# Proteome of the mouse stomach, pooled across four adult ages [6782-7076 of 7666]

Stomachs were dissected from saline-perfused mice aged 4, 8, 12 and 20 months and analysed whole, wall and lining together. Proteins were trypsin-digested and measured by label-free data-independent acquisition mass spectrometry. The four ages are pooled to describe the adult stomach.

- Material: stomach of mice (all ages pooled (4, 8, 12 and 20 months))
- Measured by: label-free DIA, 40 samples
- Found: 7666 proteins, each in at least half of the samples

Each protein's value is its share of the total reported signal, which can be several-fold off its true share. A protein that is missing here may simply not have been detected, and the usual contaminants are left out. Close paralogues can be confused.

rank	gene	accession	abundance (ppm)
6782	Fads2	Q9Z0R9	2.5
6783	Smim14	Q91VT8	2.5
6784	Slc26a6	Q8CIW6	2.5
6785	Ighv8-8	A0A0A6YXQ0	2.5
6786	Tent5a	D3Z5S8	2.5
6787	Znf787	Q8BIF9	2.5
6788	Jmjd7	P0C872	2.5
6789	Akap11	E9Q777	2.5
6790	Il4r	P16382	2.5
6791	Dnajc5	P60904	2.5
6792	Phlda1	Q62392	2.5
6793	Cntfr	O88507	2.4
6794	Borcs6	Q9D6W8	2.4
6795	Mocs2	Q9Z223	2.4
6796	Fam104a	A2A6P4	2.4
6797	Ahsa2	Q8N9S3	2.4
6798	Dctpp1	Q9QY93	2.4
6799	Oas2	E9Q9A9	2.4
6800	Lgr4	A2ARI4	2.4
6801	Sim1	Q61045	2.4
6802	Il33	Q8BVZ5	2.4
6803	Spats2	Q8K1N4	2.4
6804	Utp6	Q8VCY6	2.4
6805	Swi5	Q8K3D3	2.4
6806	Mgst2	A2RST1	2.4
6807	Ankrd40	Q5SUE8	2.4
6808	Cnot11	Q9CWN7	2.4
6809	Ptrh1	Q8BW00	2.4
6810	Gfra2	O08842	2.4
6811	Usp25	P57080	2.4
6812	Trim24	Q64127	2.4
6813	Aar2	Q9D2V5	2.4
6814	Rxra	P28700	2.4
6815	Fstl1	Q62356	2.4
6816	Ccdc137	Q8R0K4	2.4
6817	Txlng	Q8BHN1	2.4
6818	Rundc1	Q0VDN7	2.4
6819	Eogt	Q8BYW9	2.4
6820	Pikfyve	Q9Z1T6	2.4
6821	Morc3	F7BJB9	2.4
6822	Tm7sf2	Q71KT5	2.4
6823	Pyurf	Q9D1C3	2.4
6824	Bst1	Q64277	2.4
6825	Dnajc25	A2ALW5	2.4
6826	Naip2	Q9QUK4	2.4
6827	H2-DMb1	P35737	2.4
6828	Tysnd1	Q9DBA6	2.4
6829	Pomgnt1	Q91X88	2.4
6830	Smad3	Q8BUN5	2.4
6831	Alg12	Q8VDB2	2.4
6832	Wdtc1	Q80ZK9	2.4
6833	Exoc3l2	D3YUP5	2.4
6834	Tnni2	P13412	2.4
6835	Tpcn1	Q9EQJ0	2.4
6836	Uri1	Q3TLD5	2.4
6837	Bltp2	Q5SYL3	2.4
6838	Nop9	Q8BMC4	2.4
6839	Atg2b	Q80XK6	2.3
6840	Heca	Q3V1N5	2.3
6841	Sdc4	O35988	2.3
6842	Clk3	O35492	2.3
6843	Slc39a10	Q6P5F6	2.3
6844	Rnaseh2a	Q9CWY8	2.3
6845	Wnk2	Q3UH66	2.3
6846	Grb14	Q9JLM9	2.3
6847	Tbpl1	P62340	2.3
6848	Pex6	Q99LC9	2.3
6849	Virma	A2AIV2	2.3
6850	Wwc2	Q6NXJ0	2.3
6851	Eva1b	Q8K2Y3	2.3
6852	Rnf170	Q8CBG9	2.3
6853	Wdr33	Q8K4P0	2.3
6854	Ces1e	Q64176	2.3
6855	Trim12c	D3Z3L3	2.3
6856	Dhx8	A2A4P0	2.3
6857	Irak1	Q62406	2.3
6858	Saa4	P31532	2.3
6859	Angel2	Q8K1C0	2.3
6860	Cdh2	P15116	2.3
6861	Pigo	Q9JJI6	2.3
6862	Prdm16	A2A935	2.3
6863	Vav1	P27870	2.3
6864	Tdrp	Q8C5P7	2.3
6865	Zc3hav1	D3Z5I1	2.3
6866	Igkv3-12	A0A140T8P0	2.3
6867	Ugt1a1	Q63886	2.3
6868	Gorab	Q8BRM2	2.3
6869	Atg2a	Q6P4T0	2.3
6870	Retreg1	Q8VE91	2.3
6871	Sdk1	Q3UH53	2.3
6872	Nol10	Q5RJG1	2.3
6873	Vrk2	Q8BN21	2.3
6874	Tbc1d22b	Q80VE5	2.3
6875	Larp1b	A0A0A6YWC2	2.2
6876	Chrm2	Q9ERZ4	2.2
6877	Shroom1	Q5SX79	2.2
6878	Itgax	Q9QXH4	2.2
6879	Mgam	A0A571BF69	2.2
6880	Septin1	P42209	2.2
6881	Samd4b	Q80XS6	2.2
6882	Zswim8	Q3UHH1	2.2
6883	Pdgfra	P26618	2.2
6884	Mkrn1	Q9QXP6	2.2
6885	Mid2	Q9QUS6	2.2
6886	Rilpl1	Q9JJC6	2.2
6887	Adh6a	E9Q4Y1	2.2
6888	Cemip2	Q5FWI3	2.2
6889	Atrn	Q9WU60	2.2
6890	Nlrc4	Q3UP24	2.2
6891	Slc25a36	Q922G0	2.2
6892	Anxa13	Q99JG3	2.2
6893	Smim1	P0C8K7	2.2
6894	Golm2	Q6P2L7	2.2
6895	Wwox	Q91WL8	2.2
6896	Mgat5	Q8R4G6	2.2
6897	Mt3	P28184	2.2
6898	B3galt6	Q91Z92	2.2
6899	Prkce	P16054	2.2
6900	Prkd3	Q8K1Y2	2.2
6901	Wdr59	Q8C0M0	2.2
6902	Cnih1	O35372	2.2
6903	Rab28	Q99KL7	2.2
6904	Prkar1b	P12849	2.2
6905	Glyctk	Q8QZY2	2.2
6906	Serinc1	Q9QZI8	2.2
6907	Acsm1	Q91VA0	2.2
6908	Kcnab2	P62482	2.2
6909	Slit3	Q9WVB4	2.2
6910	Degs2	Q8R2F2	2.1
6911	Plekhf1	Q3TB82	2.1
6912	Rit1	P70426	2.1
6913	Tgfbr3	O88393	2.1
6914	Gpat4	Q8K2C8	2.1
6915	Lpin3	Q99PI4	2.1
6916	Rab19	P35294	2.1
6917	Dhx40	Q6PE54	2.1
6918	Tmem208	Q9CR96	2.1
6919	Jam2	Q9JI59	2.1
6920	Macc1	E9PXX8	2.1
6921	Epb41l4a	P52963	2.1
6922	Mark3	Q03141	2.1
6923	Mpeg1	A1L314	2.1
6924	Chd8	Q09XV5	2.1
6925	Grhl2	Q8K5C0	2.1
6926	Lipt1	Q8VCM4	2.1
6927	Phospho2	Q9D9M5	2.1
6928	Q9CWB7	Q9CWB7	2.1
6929	Wiz	O88286	2.1
6930	Gba2	Q69ZF3	2.1
6931	Myo9b	Q9QY06	2.1
6932	Ybx2	Q9Z2C8	2.1
6933	Eif1b	Q9CXU9	2.1
6934	Epg5	Q80TA9	2.1
6935	Btnl9	Q8BJE2	2.1
6936	Kdf1	A2A9F4	2.1
6937	Inip	Q3TXT3	2.1
6938	Znf106	O88466	2.1
6939	Dnajb6	O54946	2.1
6940	Ppp4r3b	Q922R5	2.1
6941	Ubac1	Q8VDI7	2.1
6942	Zfp2	P08043	2.1
6943	Col6a6	Q8C6K9	2.1
6944	Ulk3	Q3U3Q1	2.1
6945	Scgb2b26	Q8JZX1	2.1
6946	Thap11	Q9JJD0	2.1
6947	Fyb1	O35601	2.1
6948	Med14	A2ABV5	2.1
6949	Usp34	Q6ZQ93	2.1
6950	Cyb561	Q60720	2.1
6951	Pygo2	Q3V113	2.1
6952	Dgka	O88673	2.1
6953	Aloxe3	Q9WV07	2.1
6954	Snrk	Q8VDU5	2.1
6955	Med21	Q9CQ39	2.1
6956	Polr2m	Q6P6I6	2.1
6957	Cmss1	Q9CZT6	2
6958	Acbd6	Q9D061	2
6959	Nfasc	Q810U3	2
6960	Lin7a	Q8JZS0	2
6961	Peak1	Q69Z38	2
6962	Rapgef6	A0A5F8MPT3	2
6963	Litaf	Q9JLJ0	2
6964	Rps6kc1	Q8BLK9	2
6965	Gcg	P55095	2
6966	Tnfaip8l2	Q9D8Y7	2
6967	Spryd3	E9Q9B3	2
6968	Zer1	Q80ZJ6	2
6969	Slc12a5	Q91V14	2
6970	Mtfmt	Q9D799	2
6971	Diras2	Q5PR73	2
6972	Phip	Q8VDD9	2
6973	Fbf1	A2A870	2
6974	Nedd1	P33215	2
6975	Abcc10	Q8R4P9	2
6976	Ppip5k1	A2ARP1	2
6977	Fbxl4	Q8BH70	2
6978	Dennd10	Q9D8N2	2
6979	Atf2	P16951	2
6980	Rab34	Q64008	2
6981	Tcf4	Q60722	2
6982	Pola1	P33609	2
6983	Mapkap1	Q8BKH7	2
6984	Slc35b1	P97858	2
6985	Igkv6-32	A0A140T8N9	2
6986	Igsf3	Q6ZQA6	2
6987	Rasgrf2	P70392	2
6988	Stradb	Q8K4T3	2
6989	rp9	P97762	2
6990	Otub2	Q9CQX0	2
6991	Trim21	Q62191	2
6992	Mrm1	Q99J25	2
6993	Nudt17	Q9CWD3	2
6994	Myh2	G3UW82	2
6995	Zfp36l2	P23949	2
6996	Lama3	Q61789	2
6997	Med10	Q9CXU0	1.9
6998	Pde4a	O89084	1.9
6999	Cpne8	Q9DC53	1.9
7000	Samd8	Q9DA37	1.9
7001	Dimt1	Q9D0D4	1.9
7002	Zc3h7a	E9PWW6	1.9
7003	Ell	O08856	1.9
7004	Upf3b	Q3ULL6	1.9
7005	Tbc1d2	B1AVH7	1.9
7006	Tmem62	Q8BXJ9	1.9
7007	Zfp36l1	P23950	1.9
7008	Gpatch11	Q3UFS4	1.9
7009	Prkab2	Q6PAM0	1.9
7010	Pno1	Q9CPS7	1.9
7011	Cep126	Q0VBV7	1.9
7012	Wdr47	Q8CGF6	1.9
7013	Hdc	P23738	1.9
7014	Fbxo28	Q8BIG4	1.9
7015	Tsen54	Q8C2A2	1.9
7016	Pld2	P97813	1.9
7017	Ddx51	Q6P9R1	1.9
7018	Pum3	Q8BKS9	1.9
7019	Ndst1	Q3UHN9	1.9
7020	Ugt2a3	Q8BWQ1	1.9
7021	Adgrl2	Q8JZZ7	1.9
7022	Gpatch1	Q9DBM1	1.9
7023	Prkch	P23298	1.9
7024	Ehmt1	Q5DW34	1.9
7025	Folr2	Q05685	1.9
7026	Nefm	P08553	1.8
7027	Tgfbr2	Q62312	1.8
7028	Mogat2	Q80W94	1.8
7029	Cyp2g1	Q9WV19	1.8
7030	Thbs4	Q9Z1T2	1.8
7031	Bicd1	Q8BR07	1.8
7032	Hace1	Q3U0D9	1.8
7033	Homer1	Q9Z2Y3	1.8
7034	Crct1	Q6PAI5	1.8
7035	C1ra	Q8CG16	1.8
7036	Syt7	Q9R0N7	1.8
7037	Kit	P05532	1.8
7038	Bmpr1a	P36895	1.8
7039	Cln8	Q9QUK3	1.8
7040	Taf8	Q9EQH4	1.8
7041	Selenow	P63300	1.8
7042	Dnmt3a	O88508	1.8
7043	Siae	P70665	1.8
7044	Crebbp	P45481	1.8
7045	Micu3	Q9CTY5	1.8
7046	Cacul1	Q8R0X2	1.8
7047	Zfyve16	Q80U44	1.8
7048	Lnx2	Q91XL2	1.8
7049	Ddx52	Q8K301	1.8
7050	Kif5c	P28738	1.8
7051	Mcf2l	Q64096	1.8
7052	Cds1	P98191	1.8
7053	Cgrrf1	Q8BMJ7	1.8
7054	Ift22	Q9DAI2	1.8
7055	Tfcp2	Q9ERA0	1.8
7056	Tnfrsf21	Q9EPU5	1.8
7057	Sash3	Q8K352	1.8
7058	Med15	Q924H2	1.8
7059	Adamtsl4	Q80T21	1.8
7060	Ubxn2a	Q99KJ0	1.8
7061	Vsig8	Q6P3A4	1.8
7062	Fam76b	Q80XP8	1.8
7063	Cdc37l1	Q9CZP7	1.8
7064	Sgf29	Q9DA08	1.8
7065	Ccdc186	Q8C9S4	1.8
7066	Dap	Q91XC8	1.8
7067	Ndor1	A2AI05	1.8
7068	Grk5	Q8VEB1	1.8
7069	Fgf1	P61148	1.8
7070	Ddx49	Q4FZF3	1.8
7071	Pla2g12a	Q9EPR2	1.8
7072	Map4k4	P97820	1.8
7073	Plch2	A2AP18	1.7
7074	Herc2	Q4U2R1	1.7
7075	Custos	Q3UY34	1.7
7076	Dhrsx	Q8VBZ0	1.7